== Os08g0310100 – Os08g0310100 protein in Oryza sativa [A0A8J8Y8I2] ==

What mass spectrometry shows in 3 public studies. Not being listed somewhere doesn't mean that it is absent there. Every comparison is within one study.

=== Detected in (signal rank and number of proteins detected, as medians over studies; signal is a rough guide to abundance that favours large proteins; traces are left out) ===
  cultured cells [rank 1100 of 1900 (1 study)]
  leaf [rank 4500 of 7700 (2 studies, 3800 to 5200)]

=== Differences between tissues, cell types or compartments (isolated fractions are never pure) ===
  seed vs leaf, in Oryza sativa: 2.7× lower (n=3)